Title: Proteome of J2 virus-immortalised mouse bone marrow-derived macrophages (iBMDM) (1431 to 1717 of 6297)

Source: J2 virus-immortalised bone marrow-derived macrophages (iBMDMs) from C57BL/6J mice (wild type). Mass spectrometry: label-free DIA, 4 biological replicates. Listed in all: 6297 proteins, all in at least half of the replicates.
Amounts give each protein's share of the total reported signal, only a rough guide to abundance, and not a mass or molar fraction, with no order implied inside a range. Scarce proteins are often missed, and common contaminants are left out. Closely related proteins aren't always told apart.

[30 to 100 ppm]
Abcd3 – ATP-binding cassette sub-family D member 3 [P55096]
Abhd14b – Putative protein-lysine deacylase ABHD14B [Q8VCR7]
Abi1 – Abl interactor 1 [Q8CBW3]
Abraxas2 – BRISC complex subunit Abraxas 2 [Q3TCJ1]
Acaca – Acetyl-CoA carboxylase 1 [Q5SWU9]
Acadsb – Short/branched chain specific acyl-CoA dehydrogenase, mitochondrial [Q9DBL1]
Acadvl – Very long-chain specific acyl-CoA dehydrogenase, mitochondrial [P50544]
Acsl3 – Fatty acid CoA ligase Acsl3 [Q9CZW4]
Adnp – Activity-dependent neuroprotector homeobox protein [Q9Z103]
Adpgk – ADP-dependent glucokinase [Q8VDL4]
Ago2 – Protein argonaute-2 [Q8CJG0]
Anxa11 – Annexin A11 [P97384]
Ap1b1/Ap2b1 – AP-1 complex subunit beta-1 [O35643]
Apeh – Acylamino-acid-releasing enzyme [Q8R146]
Apoo – MICOS complex subunit Mic26 [Q9DCZ4]
Arhgap17 – Rho GTPase-activating protein 17 [Q3UIA2]
Armc1 – Armadillo repeat-containing protein 1 [Q9D7A8]
Arpc5l – Actin-related protein 2/3 complex subunit 5-like protein [Q9D898]
Arrb2 – Beta-arrestin-2 [Q91YI4]
Asah1 – Acid ceramidase [Q9WV54]
Atad1 – Outer mitochondrial transmembrane helix translocase [Q9D5T0]
Atp6v1f – V-type proton ATPase subunit F [Q9D1K2]
Aup1 – Lipid droplet-regulating VLDL assembly factor AUP1 [P70295]
Aurkaip1 – Small ribosomal subunit protein mS38 [Q9DCJ7]
Babam1 – BRISC and BRCA1-A complex member 1 [Q3UI43]
Bag6 – Large proline-rich protein BAG6 [Q9Z1R2]
Baz1b – Tyrosine-protein kinase BAZ1B [Q9Z277]
Bcas2 – Pre-mRNA-splicing factor SPF27 [Q9D287]
Bckdha – 2-oxoisovalerate dehydrogenase subunit alpha, mitochondrial [P50136]
Bysl – Bystin [O54825]
Casp8 – Caspase-8 [O89110]
Cbx5 – Chromobox protein homolog 5 [Q61686]
Ccdc22 – Coiled-coil domain-containing protein 22 [Q9JIG7]
Ccdc93 – Coiled-coil domain-containing protein 93 [Q7TQK5]
Ccs – Copper chaperone for superoxide dismutase [Q9WU84]
Cd28 – T-cell-specific surface glycoprotein CD28 [P31041]
Chrac1 – Chromatin accessibility complex protein 1 [Q9JKP8]
Ciao1 – Probable cytosolic iron-sulfur protein assembly protein CIAO1 [Q99KN2]
Ckap5 – Cytoskeleton-associated protein 5 [A2AGT5]
Cmas – N-acylneuraminate cytidylyltransferase [Q99KK2]
Cmc2 – COX assembly mitochondrial protein 2 homolog [Q8K199]
Colec12 – Collectin-12 [Q8K4Q8]
Comtd1 – Catechol O-methyltransferase domain-containing protein 1 [Q8BIG7]
Cops6 – COP9 signalosome complex subunit 6 [O88545]
Cops7a – COP9 signalosome complex subunit 7a [Q9CZ04]
Creg1 – Protein CREG1 [O88668]
Crkl – Crk-like protein [P47941]
Csrp1 – Cysteine and glycine-rich protein 1 [P97315]
Ctnnbl1 – Beta-catenin-like protein 1 [Q9CWL8]
Cybb – NADPH oxidase 2 [Q61093]
Cyp51a1 – Lanosterol 14-alpha demethylase [Q8K0C4]
Cyrib – CYFIP-related Rac1 interactor B [Q921M7]
Dap3 – Small ribosomal subunit protein mS29 [Q9ER88]
Dcaf13 – DDB1- and CUL4-associated factor 13 [Q6PAC3]
Ddx42 – ATP-dependent RNA helicase DDX42 [Q810A7]
Ddx54 – ATP-dependent RNA helicase DDX54 [Q8K4L0]
Derl1 – Derlin-1 [Q99J56]
Dhrs1 – Dehydrogenase/reductase SDR family member 1 [Q99L04]
Dhrs4 – Dehydrogenase/reductase SDR family member 4 [Q99LB2]
Dhrs7b – Dehydrogenase/reductase SDR family member 7B [Q99J47]
Dis3 – Exosome complex exonuclease RRP44 [Q9CSH3]
Dnaja3 – DnaJ homolog subfamily A member 3, mitochondrial [Q99M87]
Dnajc9 – DnaJ homolog subfamily C member 9 [Q91WN1]
Dnpep – Aspartyl aminopeptidase [Q9Z2W0]
Dnph1 – 5-hydroxymethyl-dUMP N-hydrolase [Q80VJ3]
Dpf2 – Zinc finger protein ubi-d4 [Q61103]
Dpm1 – Dolichol-phosphate mannosyltransferase subunit 1 [O70152]
Dpp7 – Dipeptidyl peptidase 2 [Q9ET22]
Drg2 – Developmentally-regulated GTP-binding protein 2 [Q9QXB9]
Echdc1 – Ethylmalonyl-CoA decarboxylase [Q9D9V3]
Ecpas – Proteasome adapter and scaffold protein ECM29 [Q6PDI5]
Eif2b4 – Translation initiation factor eIF2B subunit delta [Q61749]
Elp2 – Elongator complex protein 2 [Q91WG4]
Emc1 – ER membrane protein complex subunit 1 [Q8C7X2]
Emd – Emerin [O08579]
Emg1 – Ribosomal RNA small subunit methyltransferase NEP1 [O35130]
Eml4 – Echinoderm microtubule-associated protein-like 4 [Q3UMY5]
Erh – Enhancer of rudimentary homolog [P84089]
Ero1a – ERO1-like protein alpha [Q8R180]
Exosc1 – Exosome complex component CSL4 [Q9DAA6]
Exosc6 – Exosome complex component MTR3 [Q8BTW3]
Exosc8 – Exosome complex component RRP43 [Q9D753]
Exosc9 – Exosome complex component RRP45 [Q9JHI7]
Fis1 – Mitochondrial fission 1 protein [Q9CQ92]
Fkbp15 – FK506-binding protein 15 [Q6P9Q6]
Flnb – Filamin-B [Q80X90]
Frg1 – Protein FRG1 [P97376]
Gaa – Lysosomal alpha-glucosidase [P70699]
Gapvd1 – GTPase-activating protein and VPS9 domain-containing protein 1 [Q6PAR5]
Gcc1 – GRIP and coiled-coil domain-containing protein 1 [Q9D4H2]
Gcsh – Glycine cleavage system H protein, mitochondrial [Q91WK5]
Glg1 – Golgi apparatus protein 1 [Q61543]
Glrx5 – Glutaredoxin-related protein 5, mitochondrial [Q80Y14]
Glyr1 – Cytokine-like nuclear factor N-PAC [Q922P9]
Gm2a – Ganglioside GM2 activator [Q60648]
Gphn – Gephyrin [Q8BUV3]
Gss – Glutathione synthetase [P51855]
Gtf2f2 – General transcription factor IIF subunit 2 [Q8R0A0]
Hat1 – Histone acetyltransferase type B catalytic subunit [Q8BY71]
Heatr3 – HEAT repeat-containing protein 3 [Q8BQM4]
Hmga1 – High mobility group protein HMG-I/HMG-Y [P17095]
Hsd17b11 – Estradiol 17-beta-dehydrogenase 11 [Q9EQ06]
Hspa14 – Heat shock 70 kDa protein 14 [Q99M31]
Hypk – Huntingtin-interacting protein K [Q9CR41]
Iah1 – Isoamyl acetate-hydrolyzing esterase 1 homolog [Q9DB29]
Igbp1 – Immunoglobulin-binding protein 1 [Q61249]
Imp3 – U3 small nucleolar ribonucleoprotein protein IMP3 [Q921Y2]
Itgam – Integrin alpha-M [P05555]
Kif5b – Kinesin-1 heavy chain [Q61768]
Knop1 – Lysine-rich nucleolar protein 1 [Q9Z2Q2]
Kpna1 – Importin subunit alpha-5 [Q60960]
Kpna3 – Importin subunit alpha-4 [O35344]
Krr1 – KRR1 small subunit processome component homolog [Q8BGA5]
Larp4b – La-related protein 4B [Q6A0A2]
Letm1 – Mitochondrial proton/calcium exchanger protein [Q9Z2I0]
Lnpk – Endoplasmic reticulum junction formation protein lunapark [Q7TQ95]
Lrrc40 – Leucine-rich repeat-containing protein 40 [Q9CRC8]
Luc7l2 – Putative RNA-binding protein Luc7-like 2 [Q7TNC4]
Lypla1 – Acyl-protein thioesterase 1 [P97823]
Magt1 – Dolichyl-diphosphooligosaccharide--protein glycosyltransferase subunit MAGT1 [Q9CQY5]
Map1lc3b – Microtubule-associated protein 1 light chain 3 beta [Q9CQV6]
Map2k1 – Dual specificity mitogen-activated protein kinase kinase 1 [P31938]
Mcl1 – Induced myeloid leukemia cell differentiation protein Mcl-1 homolog [P97287]
Memo1 – Protein MEMO1 [Q91VH6]
Mesd – LRP chaperone MESD [Q9ERE7]
Metap1 – Methionine aminopeptidase 1 [Q8BP48]
Mgst1 – Microsomal glutathione S-transferase 1 [Q91VS7]
Mical1 – [F-actin]-monooxygenase MICAL1 [Q8VDP3]
Mindy1 – Ubiquitin carboxyl-terminal hydrolase MINDY-1 [Q76LS9]
Mki67 – Proliferation marker protein Ki-67 [E9PVX6]
Mlec – Malectin [Q6ZQI3]
Mob1b/Mob1a – MOB kinase activator 1B [Q8BPB0]
Mrpl1 – Large ribosomal subunit protein uL1m [Q99N96]
Mrpl13 – Large ribosomal subunit protein uL13m [Q9D1P0]
Mrpl17 – Large ribosomal subunit protein bL17m [Q9D8P4]
Mrpl21 – Large ribosomal subunit protein bL21m [Q9D1N9]
Mrpl22 – Large ribosomal subunit protein uL22m [Q8BU88]
Mrpl28 – Large ribosomal subunit protein bL28m [Q9D1B9]
Mrpl4 – Large ribosomal subunit protein uL4m [Q9DCU6]
Mrpl46 – Large ribosomal subunit protein mL46 [Q9EQI8]
Mrpl9 – Large ribosomal subunit protein bL9m [Q99N94]
Mrps14 – Small ribosomal subunit protein uS14m [Q9CR88]
Mrps15 – Small ribosomal subunit protein uS15m [Q9DC71]
Mrps26 – Small ribosomal subunit protein mS26 [Q80ZS3]
Mrps30 – Large ribosomal subunit protein mL65 [Q9D0G0]
Mrps7 – Small ribosomal subunit protein uS7m [Q80X85]
Msh2 – DNA mismatch repair protein Msh2 [P43247]
Msh6 – DNA mismatch repair protein Msh6 [P54276]
Mtatp8 – ATP synthase F(0) complex subunit 8 [P03930]
Mvp – Major vault protein [Q9EQK5]
Myo1g – Unconventional myosin-Ig [Q5SUA5]
Myof – Myoferlin [Q69ZN7]
Naa25 – N-alpha-acetyltransferase 25, NatB auxiliary subunit [Q8BWZ3]
Ndrg1 – Protein NDRG1 [Q62433]
Ndufa12 – NADH dehydrogenase [ubiquinone] 1 alpha subcomplex subunit 12 [Q7TMF3]
Ndufb3 – NADH dehydrogenase [ubiquinone] 1 beta subcomplex subunit 3 [Q9CQZ6]
Ndufb8 – NADH dehydrogenase [ubiquinone] 1 beta subcomplex subunit 8, mitochondrial [Q9D6J5]
Ndufb9 – NADH dehydrogenase [ubiquinone] 1 beta subcomplex subunit 9 [Q9CQJ8]
Niban2 – Protein Niban 2 [Q8R1F1]
Noc2l – Nucleolar complex protein 2 homolog [Q9WV70]
Npc1 – NPC intracellular cholesterol transporter 1 [O35604]
Npepl1 – Probable aminopeptidase NPEPL1 [Q6NSR8]
Nsa2 – Ribosome biogenesis protein NSA2 homolog [Q9CR47]
Nsdhl – Sterol-4-alpha-carboxylate 3-dehydrogenase, decarboxylating [Q9R1J0]
Nt5c – 5'(3')-deoxyribonucleotidase, cytosolic type [Q9JM14]
Nub1 – NEDD8 ultimate buster 1 [P54729]
Nup35 – Nucleoporin NUP35 [Q8R4R6]
Nup54 – Nuclear pore complex protein Nup54 [Q8BTS4]
Ociad1 – OCIA domain-containing protein 1 [Q9CRD0]
Osgep – tRNA N6-adenosine threonylcarbamoyltransferase [Q8BWU5]
Otub1 – Ubiquitin thioesterase OTUB1 [Q7TQI3]
Otulin – Ubiquitin thioesterase otulin [Q3UCV8]
Oxsr1 – Serine/threonine-protein kinase OSR1 [Q6P9R2]
P4ha1 – Prolyl 4-hydroxylase subunit alpha-1 [Q60715]
Pafah1b1 – Platelet-activating factor acetylhydrolase IB subunit beta [P63005]
Pdcd6 – Programmed cell death protein 6 [P12815]
Pde12 – 2',5'-phosphodiesterase 12 [Q3TIU4]
Pdhx – Pyruvate dehydrogenase protein X component, mitochondrial [Q8BKZ9]
Pds5a – Sister chromatid cohesion protein PDS5 homolog A [Q6A026]
Pelp1 – Proline-, glutamic acid- and leucine-rich protein 1 [Q9DBD5]
Pex14 – Peroxisomal membrane protein PEX14 [Q9R0A0]
Pip4k2a – Phosphatidylinositol 5-phosphate 4-kinase type-2 alpha [O70172]
Plaa – Phospholipase A-2-activating protein [P27612]
Pld3 – 5'-3' exonuclease PLD3 [O35405]
Plgrkt – Plasminogen receptor (KT) [Q9D3P8]
Poldip2 – Polymerase delta-interacting protein 2 [Q91VA6]
Poldip3 – Polymerase delta-interacting protein 3 [Q8BG81]
Polr1b – DNA-directed RNA polymerase I subunit RPA2 [P70700]
Polr2a – DNA-directed RNA polymerase II subunit RPB1 [P08775]
Polr2b – DNA-directed RNA polymerase II subunit RPB2 [Q8CFI7]
Ppan – Suppressor of SWI4 1 homolog [Q91YU8]
Ppie – Peptidyl-prolyl cis-trans isomerase E [Q9QZH3]
Ppih – Peptidyl-prolyl cis-trans isomerase H [Q9D868]
Ppil1 – Peptidyl-prolyl cis-trans isomerase-like 1 [Q9D0W5]
Ppp4c – Serine/threonine-protein phosphatase 4 catalytic subunit [P97470]
Ppp4r2 – Serine/threonine-protein phosphatase 4 regulatory subunit 2 [Q0VGB7]
Prpf4 – U4/U6 small nuclear ribonucleoprotein Prp4 [Q9DAW6]
Prpf6 – Pre-mRNA-processing factor 6 [Q91YR7]
Prpsap2 – Phosphoribosyl pyrophosphate synthase-associated protein 2 [Q8R574]
Prrc2a – Protein PRRC2A [Q7TSC1]
Psmb8 – Proteasome subunit beta type-8 [P28063]
Psmd7 – 26S proteasome non-ATPase regulatory subunit 7 [P26516]
Psmg2 – Proteasome assembly chaperone 2 [Q9EST4]
Ptpa – Serine/threonine-protein phosphatase 2A activator [P58389]
Pura – Transcriptional activator protein Pur-alpha [P42669]
Pym1 – Partner of Y14 and mago [Q8CHP5]
Q9D937 – Uncharacterized protein C11orf98 homolog
Rab35 – Ras-related protein Rab-35 [Q6PHN9]
Rab9a – Ras-related protein Rab-9A [Q9R0M6]
Rabac1 – Prenylated Rab acceptor protein 1 [Q9Z0S9]
Ralb – Ras-related protein Ral-B [Q9JIW9]
Rap1b – Ras-related protein Rap-1b [Q99JI6]
Rdh11 – Retinol dehydrogenase 11 [Q9QYF1]
Rer1 – Protein RER1 [Q9CQU3]
Rfc2 – Replication factor C subunit 2 [Q9WUK4]
Rfc4 – Replication factor C subunit 4 [Q99J62]
Rfc5 – Replication factor C subunit 5 [Q9D0F6]
Rida – 2-iminobutanoate/2-iminopropanoate deaminase [P52760]
Riox2 – Ribosomal oxygenase 2 [Q8CD15]
Rnaseh2b – Ribonuclease H2 subunit B [Q80ZV0]
Rnaseh2c – Ribonuclease H2 subunit C [Q9CQ18]
Rnf213 – E3 ubiquitin-protein ligase RNF213 [E9Q555]
Rpia – Ribose-5-phosphate isomerase [P47968]
Rrp8 – Ribosomal RNA-processing protein 8 [Q9DB85]
S100a13 – Protein S100-A13 [P97352]
Samm50 – Sorting and assembly machinery component 50 homolog [Q8BGH2]
Sar1b – Small COPII coat GTPase SAR1B [Q9CQC9]
Sart1 – U4/U6.U5 tri-snRNP-associated protein 1 [Q9Z315]
Sash3 – SAM and SH3 domain-containing protein 3 [Q8K352]
Scamp2 – Secretory carrier-associated membrane protein 2 [Q9ERN0]
Scly – Selenocysteine lyase [Q9JLI6]
Scpep1 – Retinoid-inducible serine carboxypeptidase [Q920A5]
Sdad1 – Protein SDA1 homolog [Q80UZ2]
Sec11c – Signal peptidase complex catalytic subunit SEC11C [Q9D8V7]
Sec13 – Protein SEC13 homolog [Q9D1M0]
Sec62 – Translocation protein SEC62 [Q8BU14]
Sh3glb1 – Endophilin-B1 [Q9JK48]
Shtn1 – Shootin-1 [Q8K2Q9]
Skic8 – Superkiller complex protein 8 [Q9ERF3]
Slc6a6 – Sodium- and chloride-dependent taurine transporter [O35316]
Smn1 – Survival motor neuron protein [P97801]
Srp54 – Signal recognition particle subunit SRP54 [P14576]
Srp68 – Signal recognition particle subunit SRP68 [Q8BMA6]
Srp9 – Signal recognition particle 9 kDa protein [P49962]
Srprb – Signal recognition particle receptor subunit beta [P47758]
Srsf4 – Serine/arginine-rich splicing factor 4 [Q8VE97]
Steap3 – Metalloreductase STEAP3 [Q8CI59]
Stk4 – Serine/threonine-protein kinase 4 [Q9JI11]
Stub1 – E3 ubiquitin-protein ligase CHIP [Q9WUD1]
Stx7 – Syntaxin-7 [O70439]
Stxbp2 – Syntaxin-binding protein 2 [Q64324]
Swap70 – Switch-associated protein 70 [Q6A028]
Syk – Tyrosine-protein kinase SYK [P48025]
Taco1 – Translational activator of cytochrome c oxidase 1 [Q8K0Z7]
Tars2 – Threonine--tRNA ligase, mitochondrial [Q3UQ84]
Tbl3 – Transducin beta-like protein 3 [Q8C4J7]
Tdrkh – Tudor and KH domain-containing protein [Q80VL1]
Tial1 – Nucleolysin TIAR [P70318]
Tm9sf3 – Transmembrane 9 superfamily member 3 [Q9ET30]
Tmed4 – Transmembrane emp24 domain-containing protein 4 [Q8R1V4]
Tmpo – Lamina-associated polypeptide 2, isoforms alpha/zeta [Q61033]
Tmx1 – Thioredoxin-related transmembrane protein 1 [Q8VBT0]
Tmx2 – Thioredoxin-related transmembrane protein 2 [Q9D710]
Tomm40 – Mitochondrial import receptor subunit TOM40 homolog [Q9QYA2]
Tra2a – Transformer-2 protein homolog alpha [Q6PFR5]
Trim25 – E3 ubiquitin/ISG15 ligase TRIM25 [Q61510]
Tsnax – Translin-associated protein X [Q9QZE7]
Tubg1 – Tubulin gamma-1 chain [P83887]
Ubap2 – Ubiquitin-associated protein 2 [Q91VX2]
Ube2v2 – Ubiquitin-conjugating enzyme E2 variant 2 [Q9D2M8]
Ubfd1 – Ubiquitin domain-containing protein UBFD1 [Q78JW9]
Ubl5 – Ubiquitin-like protein 5 [Q9EPV8]
Ubqln2 – Ubiquilin-2 [Q9QZM0]
Ufd1 – Ubiquitin recognition factor in ER-associated degradation protein 1 [P70362]
Ugt1a9/Ugt1a1/Ugt1a6/… – UDP-glucuronosyltransferase 1A9 [Q62452]
Uqcr10 – Cytochrome b-c1 complex subunit 9 [Q8R1I1]
Utp14a – U3 small nucleolar RNA-associated protein 14 homolog A [Q640M1]
Vamp3/Vamp2 – Vesicle-associated membrane protein 3 [P63024]
Vps11 – Vacuolar protein sorting-associated protein 11 homolog [Q91W86]
Vta1 – Vacuolar protein sorting-associated protein VTA1 homolog [Q9CR26]
Wbp11 – WW domain-binding protein 11 [Q923D5]
Wdr46 – WD repeat-containing protein 46 [Q9Z0H1]
Wdr74 – WD repeat-containing protein 74 [Q8VCG3]
Xab2 – Pre-mRNA-splicing factor SYF1 [Q9DCD2]
Xrcc1 – DNA repair protein XRCC1 [Q60596]
Zc3hav1 – Zinc finger CCCH-type antiviral protein 1 [Q3UPF5]
Zcchc8 – Zinc finger CCHC domain-containing protein 8 [Q9CYA6]